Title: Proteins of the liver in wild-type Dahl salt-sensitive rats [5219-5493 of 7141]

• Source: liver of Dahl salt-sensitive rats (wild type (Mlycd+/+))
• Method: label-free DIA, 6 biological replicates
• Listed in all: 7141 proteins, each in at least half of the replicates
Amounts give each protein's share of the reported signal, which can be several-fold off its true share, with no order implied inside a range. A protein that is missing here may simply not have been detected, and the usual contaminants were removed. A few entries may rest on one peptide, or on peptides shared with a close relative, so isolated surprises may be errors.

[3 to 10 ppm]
gene	accession	description
A0A0G2K3D7	A0A0G2K3D7	
A0A8I5ZPP3	A0A8I5ZPP3	
A0A8I5ZXX6	A0A8I5ZXX6	
A0A8I5ZYF0	A0A8I5ZYF0	
A0A8I6A412	A0A8I6A412	
A0A8I6A880	A0A8I6A880	
A0A8I6AS20	A0A8I6AS20	
A0A8I6B2M4	A0A8I6B2M4	
Aak1	P0C1X8	AP2-associated protein kinase 1
Abca3	A0A0G2K1Q8	Phospholipid-transporting ATPase ABCA3
Abcd4	D4A576	ATP binding cassette subfamily D member 4
Ablim1	A0A8I5Y6A1	Actin-binding LIM protein 1
Acap2	Q5FVC7	Arf-GAP with coiled-coil, ANK repeat and PH domain-containing protein 2
Acbd6	Q5RJK8	Acyl-CoA-binding domain-containing protein 6
Acp5	P29288	Tartrate-resistant acid phosphatase type 5
Actb	P60711	Actin, cytoplasmic 1
Adamts2	D3ZTE7	ADAM metallopeptidase with thrombospondin type 1 motif, 2
Adck2	D3ZRE6	NADH:ubiquinone oxidoreductase subunit B2
Agtr1/Agtr1b	P25095	Type-1 angiotensin II receptor A
Ahsa2	A0A0G2K7W5	Activator of HSP90 ATPase homolog 2
Akr1c18	P51652	Aldo-keto reductase family 1 member C18
Albfm1	F7FAY5	Albumin superfamily member 1
Ankrd49	B1WC29	Ankrd49 protein
Ankzf1	Q66H85	tRNA endonuclease ANKZF1
Ano6	A0A8I6AA94	Anoctamin
Anxa13	A0A8I6ARW1	Annexin
Apol9a	Q5XIB6	Apolipoprotein L 9a
Arf4	P61751	ADP-ribosylation factor 4
Arhgef11	Q9ES67	Rho guanine nucleotide exchange factor 11
Arhgef37	A1IGU3	Rho guanine nucleotide exchange factor 37
Arhgef40	A0A0G2JZE7	Rho guanine nucleotide exchange factor 40
Armc6	B2RYL4	Armadillo repeat containing 6
Atf2	Q00969	Cyclic AMP-dependent transcription factor ATF-2
Atg9a	Q5FWU3	Autophagy-related protein 9A
Atp11b	A0A8I6A6I4	Phospholipid-transporting ATPase
B0BNI6	B0BNI6	
B1WC88	B1WC88	UPF0729 protein C18orf32 homolog
Bco1	Q91XT5	Beta,beta-carotene 15,15'-dioxygenase
Bin3	Q68FW8	Bridging integrator 3
C1h11orf98	D4AAM1	Similar to human chromosome 11 open reading frame 98
C1qb	P31721	Complement C1q subcomponent subunit B
C2h1orf52	A0A8I6AL75	Similar to human chromosome 1 open reading frame 52
C2h3orf33	A0A0G2K3F1	Similar to human chromosome 3 open reading frame 33
Casp12	Q920D5	Caspase-12
Casp9	Q9JHK1	Caspase-9
Ccdc86	Q5XIB5	Coiled-coil domain-containing protein 86
Ccm2	A0A8I5ZT10	CCM2 scaffold protein
Cd163	A0A0G2JVY2	Scavenger receptor cysteine-rich type 1 protein M130
Cdc16	Q4V884	CDC16 cell division cycle 16 homolog (S. cerevisiae)
Cdc26	Q6YDN7	Anaphase-promoting complex subunit CDC26
Cdc37l1	Q5XIC3	Hsp90 co-chaperone Cdc37-like 1
Cenpc	E9PSW8	Centromere protein C
Clasp2	Q99JD4	CLIP-associating protein 2
Clasrp	Q5HZB6	CLK4-associating serine/arginine rich protein
Clec4g	A0A0G2JU13	C-type lectin domain family 4, member G
Cnot11	B0BNA9	CCR4-NOT transcription complex subunit 11
Cox20	A0A8I5ZSY5	Cytochrome c oxidase assembly protein COX20, mitochondrial
Crtc1	Q157S1	CREB-regulated transcription coactivator 1
Crybg2	A0A0G2JVZ7	Crystallin beta-gamma domain containing 2
Cxhxorf38	B1WBZ6	RGD1565685 protein
Cygb	Q921A4	Cytoglobin
CYP2J4	Q9QXF7	Cytochrome P450 2J4
Cyp4f6	P51871	Cytochrome P450 4F6
D3ZUU6	D3ZUU6	
Dcaf6	A0A8I5ZQH9	DDB1- and CUL4-associated factor 6
Dcun1d5	Q5PPL2	DCN1-like protein 5
Ddx24	A0A8I6AFW4	ATP-dependent RNA helicase
Dennd1a	A0A0G2K6J1	DENN domain containing 1A
Dennd4a	D4A518	DENN domain containing 4A
Dgcr8	D4A2G4	Microprocessor complex subunit DGCR8
Dhps	Q6AY53	Deoxyhypusine synthase
Dhx38	D4A321	RNA helicase
Dicer1	E9PU15	ribonuclease III
Dnaaf5	G3V943	Dynein, axonemal, assembly factor 5
Dnajc21	A0A0G2QC19	DnaJ heat shock protein family (Hsp40) member C21
Dnmt1	Q9Z330	DNA (cytosine-5)-methyltransferase 1
Dock6	A0A8I6ANH8	Dedicator of cytokinesis 6
Dpf2	G3V8U3	Double PHD fingers 2
Dpy19l4	D3Z939	Dpy-19 like 4
Dtnbp1	Q5M834	Dysbindin
Eed	A0A8J8YPE2	Polycomb protein EED
ENSRNOG00000064589	A0A8I6A4U0	Ig-like domain-containing protein
ENSRNOG00000069878	A0A8I6AUG6	Uncharacterized protein
Epb41l4b	B2RYE5	Band 4.1-like protein 4B
Ephx2	P80299	Bifunctional epoxide hydrolase 2
Epn2	Q9Z1Z3	Epsin-2
Errfi1	P05432	ERBB receptor feedback inhibitor 1
Exosc10	D4A1X2	Exosome complex component 10
F7	Q8K3U6	Coagulation factor VII
Fam98c	F1LQ27	Family with sequence similarity 98, member C
Fbxw5	Q4KLI9	F-box/WD repeat-containing protein 5
Ftl1l1	M0RCS3	Ferritin
Gab1	D3ZAL7	GRB2-associated binding protein 1
Gdpgp1	A0A8I5Y6P3	GDP-D-glucose phosphorylase 1
Get4	F1LXF5	Sad1 and UNC84 domain containing 1
Gpalpp1	Q4V893	GPALPP motifs-containing protein 1
Gpat4	Q0ZFS7	1-acylglycerol-3-phosphate O-acyltransferase 6 (Lysophosphatidic acid acyltransferase, zeta)
Gpc6	A0A096MJY1	Glypican 6
Gramd4	A0A8I6A0A6	GRAM domain-containing protein 4
Grik4	Q01812	Glutamate receptor ionotropic, kainate 4
Gucy2c	P23897	Guanylyl cyclase C
Hbe2	O88753	Epsilon 2 globin
Heatr3	D3ZV81	HEAT repeat-containing protein 3
Hgfac	F7ELL4	Hepatocyte growth factor activator serine protease
Hnf1a	P15257	Hepatocyte nuclear factor 1-alpha
Hspb1	P42930	Heat shock protein beta-1
Ifit1bl	A0A8I6APR1	Interferon-induced protein with tetratricopeptide repeats 1B-like
Ifrd2	Q0ZFS6	Interferon-related developmental regulator 2
Igf2bp3	A0A0G2K0Y2	Insulin-like growth factor 2 mRNA binding protein 3
Igfbp3	P15473	Insulin-like growth factor-binding protein 3
Ikbkg	Q6TMG5	NF-kappa-B essential modulator
Il18	P97636	Interleukin-18
Ints8	D3ZLQ6	Integrator complex subunit 8
Irak4	A0A8I6G1H3	Interleukin-1 receptor-associated kinase 4
Itga6	G3V667	Integrin subunit alpha 6
Itga9	D3ZN51	Integrin subunit alpha 9
Kcnab2	P62483	Voltage-gated potassium channel subunit beta-2
Kctd12b	A0A8I6A7D3	Potassium channel tetramerisation domain containing 12b
Keap1	P57790	Kelch-like ECH-associated protein 1
Kif13a	D3ZM20	Kinesin family member 13A
Kif21a	D3ZCG2	Kinesin-like protein KIF21A
Kif3a	F1LQZ3	Kinesin-like protein
Klf12	A0A0G2K610	KLF transcription factor 12
Klhdc7b	F1M150	Kelch domain containing 7B
Klhl25	Q4KLM4	Kelch-like protein 25
Lamc1	F1MAA7	Laminin subunit gamma-1
Lbp	Q63313	Lipopolysaccharide-binding protein
Llph	B0BN98	Protein LLP homolog
Lrch4	E9PSW6	Leucine rich repeats and calponin homology domain containing 4
Lrrc8a	Q4V8I7	Volume-regulated anion channel subunit LRRC8A
Lrsam1	A0A8I6AEY5	E3 ubiquitin-protein ligase LRSAM1
Lsm1	D3ZWB1	U6 snRNA-associated Sm-like protein LSm1
Lsp1	A0A8I5ZYW3	Lymphocyte-specific protein 1
Ltv1	Q68FR7	Protein LTV1 homolog
Lyar	Q6AYK5	Cell growth-regulating nucleolar protein
M0R5F1	M0R5F1	
Map3k4	A0A8I5ZUS1	Mitogen-activated protein kinase kinase kinase 4
Map3k7	P0C8E4	Mitogen-activated protein kinase kinase kinase 7
Map4k5	D3ZHL6	Mitogen-activated protein kinase kinase kinase kinase
Matk	P41243	Megakaryocyte-associated tyrosine-protein kinase
Mcur1	D3ZEJ2	Mitochondrial calcium uniporter regulator 1
Med23	Q5EB59	Mediator of RNA polymerase II transcription subunit 23
Mier1	A0A8I6A0V9	Mesoderm induction early response protein 1
Mlst8	Q9Z2K5	Target of rapamycin complex subunit LST8
Mtif2	Q68FQ5	Translation initiation factor IF-2, mitochondrial
Mtmr14	D3ZMA2	Myotubularin related protein 14
Nbeal1	A0A8I5ZZR5	Neurobeachin-like 1
Ncor2	A0A0G2JU91	Nuclear receptor co-repressor 2
Nedd1	D3ZAH3	NEDD1 gamma-tubulin ring complex targeting factor
Nelfe	A0A8J8XR86	Negative elongation factor E
Nfya	P18576	Nuclear transcription factor Y subunit alpha
Ngdn	A0A8I6ALQ0	Neuroguidin
Nipbl	A0A8I6AXR8	Nipped-B protein
Nipsnap2	Q5RK08	Glioblastoma amplified sequence
Nmd3	B1WC44	60S ribosomal export protein NMD3
Nol12	Q5D1Z3	Nucleolar protein 12
Nsun5	G3V660	28S rRNA (cytosine-C(5))-methyltransferase
Nxf1	O88984	Nuclear RNA export factor 1
Osbpl3	D3ZHZ3	Oxysterol-binding protein
Osgepl1	Q4V7F3	tRNA N6-adenosine threonylcarbamoyltransferase, mitochondrial
Otub2	D3ZAR8	ubiquitinyl hydrolase 1
P2rx4	P51577	P2X purinoceptor 4
Pabir1	Q6AYT4	P2R1A-PPP2R2A-interacting phosphatase regulator 1
Pag1	Q9JM80	Phosphoprotein associated with glycosphingolipid-enriched microdomains 1
Pank1	A0A8I5ZUU2	pantothenate kinase
Paqr7	G3V867	Progestin and adipoQ receptor family member 7
Paxx	A0A8I6A089	PAXX, non-homologous end joining factor
Pcif1	D4A417	Uncharacterized protein
Pdss2	Q5U2R1	All trans-polyprenyl-diphosphate synthase PDSS2
Pex7	Q498S5	Peroxisomal targeting signal 2 receptor
Pfkfb2	Q9JJH5	6-phosphofructo-2-kinase/fructose-2,6-bisphosphatase 2
Pgs1	D4A5W8	CDP-diacylglycerol--glycerol-3-phosphate 3-phosphatidyltransferase
Pias1	A0A8I6AIY4	Protein inhibitor of activated STAT, 1
Pigt	A0A8I6GIH3	Phosphatidylinositol glycan anchor biosynthesis, class T
Pnpla7	Q5BK26	Patatin-like phospholipase domain-containing protein 7
Polr1e	B0BN64	RNA polymerase I subunit E
Polr3c	Q5XIL3	DNA-directed RNA polymerase III subunit RPC3
Pomt1	Q99PR0	Protein O-mannosyl-transferase 1
Pop4	Q5M882	Ribonuclease P protein subunit p29
Ppp1r14b	Q8K3F3	Protein phosphatase 1 regulatory subunit 14B
Ppp4r3b	D3ZCR4	Protein phosphatase 4, regulatory subunit 3B
Prkd2	Q5XIS9	Serine/threonine-protein kinase D2
Prmt3	O70467	Protein arginine N-methyltransferase 3
Pten	O54857	Phosphatidylinositol 3,4,5-trisphosphate 3-phosphatase and dual-specificity protein phosphatase PTEN
Ptp4a2	Q6P9X4	Protein tyrosine phosphatase type IVA 2
Ptprk	A0A8J8XMU1	protein-tyrosine-phosphatase
Pxk	Q4FZZ1	PX domain-containing protein kinase-like protein
Pygm	P09812	Glycogen phosphorylase, muscle form
Pygo2	B5DFG8	Pygopus family PHD finger 2
Q5BJS6	Q5BJS6	
Q6AYI8	Q6AYI8	
Q6MG12	Q6MG12	Uncharacterized protein C6orf136 homolog
Q6YDN8	Q6YDN8	
Q76GL9	Q76GL9	
Ralgapa2	P86411	Ral GTPase-activating protein subunit alpha-2
Ralgapb	P86410	Ral GTPase-activating protein subunit beta
Rassf3	D4ACL6	Ras association domain-containing protein 3
Rbck1	Q62921	RanBP-type and C3HC4-type zinc finger-containing protein 1
Rbx1	A0A0G2JUC8	cullin-RING-type E3 NEDD8 transferase
Rel	A0A8I6ABJ7	REL proto-oncogene, NF-kB subunit
Rfc3	Q5M830	Replication factor C subunit 3
RGD1559575	F1LVT9	Similar to novel protein
Rictor	A0A8I5ZNG4	RPTOR independent companion of MTOR, complex 2
Rilpl1	D3ZUQ0	RILP-like protein 1
Rnf149	D3ZI66	Ring finger protein 149
Rnf170	A0A8I5ZKY1	E3 ubiquitin-protein ligase RNF170
Rngtt	D3ZH30	mRNA-capping enzyme
Rnls	Q5U2W9	Renalase
Rp2	D3ZTJ0	Protein XRP2
Rpf2	B0BN82	Ribosome production factor 2 homolog
Rpusd2	D4ACD4	RNA pseudouridine synthase domain containing 2
Sap130	D3ZLP9	Sin3A associated protein 130
Sbno1	Q5BJL5	Protein strawberry notch homolog 1
Scap	A2RRU4	Sterol regulatory element-binding protein cleavage-activating protein
Sdk2	A0A0G2K999	Sidekick cell adhesion molecule 2
Serpinb5	P70564	Serpin B5
Slc12a7	Q5RK27	Solute carrier family 12 member 7
Slc22a23	Q9QZG1	Solute carrier family 22 member 23
Slc38a7	Q6JWR2	Sodium-coupled neutral amino acid transporter 7
Slc9a8	Q4L208	Sodium/hydrogen exchanger 8
Smarcc1	A0A8I6AMA8	SWI/SNF related, matrix associated, actin dependent regulator of chromatin, subfamily c, member 1
Snrpg	A0A8I5ZRW0	Small nuclear ribonucleoprotein G
Snx33	D4A3X7	Sorting nexin
Snx8	D3ZUJ9	Sorting nexin-8
Sowahc	A0A8I5ZZT6	Sosondowah ankyrin repeat domain family member C
Srek1	Q9JKL7	Splicing regulatory glutamine/lysine-rich protein 1
Stx2	P50279	Syntaxin-2
Sumf1	D4A7I8	Formylglycine-generating enzyme
Szt2	D3ZUQ8	SZT2 subunit of KICSTOR complex
Taf9b	Q62880	Transcription initiation factor TFIID subunit 9B
Tbc1d2b	A0A8I6ALB6	TBC1 domain family, member 2B
Tcea3	F7EY03	Transcription elongation factor
Tdg	A0A096MK32	G/T mismatch-specific thymine DNA glycosylase
Tep1	O08653	Telomerase protein component 1
Tex10	D4A401	Testis expressed 10
Tgfbrap1	A0A8I6APH2	Transforming growth factor, beta receptor associated protein 1
Tmem201	D3ZBW3	Transmembrane protein 201
Tmem47	D3ZBB3	Transmembrane protein 47
Tmem87a	A0A8I6GIL4	Transmembrane protein 87A
Tmx4	G3V912	Thioredoxin-related transmembrane protein 4
Tnfaip8l2	Q6AYJ8	Tumor necrosis factor alpha-induced protein 8-like protein 2
Tor2a	Q6AYR4	Torsin-2A
Trappc13	Q5M887	Trafficking protein particle complex subunit 13
Trappc6b	D3ZES2	Trafficking protein particle complex subunit 6B
Trrap	A0A8I6GLC1	Transformation/transcription domain-associated protein
Tsc22d4	Q3B8N7	TSC22 domain family protein 4
Ttc7b	A0A0G2JXJ6	Tetratricopeptide repeat domain 7B
Tubgcp4	A0A8I6GK03	Gamma-tubulin complex component
Txndc9	Q8K581	Thioredoxin domain-containing protein 9
Ube2j2	A0A0G2K8C5	Ubiquitin-conjugating enzyme E2 J2
Uimc1	Q5PQK4	BRCA1-A complex subunit RAP80
Upf3b	A0A0U1RRP3	UPF3B, regulator of nonsense mediated mRNA decay
Usp48	Q76LT8	Ubiquitin carboxyl-terminal hydrolase 48
Utp15	A2RRU3	U3 small nucleolar RNA-associated protein 15 homolog
Uvrag	D3ZKE1	UV radiation resistance associated
Vom2r60	D4A8G4	Vomeronasal 2 receptor, 60
Vps13d	A0A8I6GHP9	Vacuolar protein sorting 13 homolog D
Vps37b	A0A8I6ACY9	VPS37B subunit of ESCRT-I
Wdr33	F1LT09	WD repeat domain 33
Wdr36	F1MA04	WD repeat domain 36
Wdr55	A1L112	WD repeat-containing protein 55
Wdr59	A0A8I6G9F8	WD repeat domain 59
Wdr70	Q5EB92	WD repeat-containing protein 70
Whamm	D3ZKN4	WASP homolog associated with actin, golgi membranes and microtubules
Wwox	A0A8I6AEI3	WW domain-containing oxidoreductase
Xpnpep2	Q99MA2	Xaa-Pro aminopeptidase 2
Xpo4	D3ZQI6	Exportin-4
Ythdf1	F7F2Q6	YTH domain-containing family protein
Zc3h4	D3ZVW3	Zinc finger CCCH-type containing 4
Zc3hc1	B2RYM6	Zc3hc1 protein
Zcchc2	Q498S6	Zinc finger CCHC domain-containing protein 2
Zfp1007l2	A0A8I5Y7I7	Zinc finger protein 1007 like 2
Zfp512b	A0A8I6AJD9	Zinc finger protein 512B
Zfyve21	D3ZVP7	Zinc finger FYVE domain-containing protein 21
Zyg11b	F1M8P2	Zyg-11 family member B, cell cycle regulator